Macaca fascicularis SNRPD1 Small nuclear ribonucleoprotein Sm D1 [Q4R5F6]

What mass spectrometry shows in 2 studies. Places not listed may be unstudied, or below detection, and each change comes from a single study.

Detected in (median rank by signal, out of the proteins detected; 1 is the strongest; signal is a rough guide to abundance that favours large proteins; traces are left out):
* liver | rank 1600 of 4300 (1 study)
* cerebral cortex | rank 2100 of 5300 (1 study)
* spinal cord | rank 2400 of 5200 (1 study)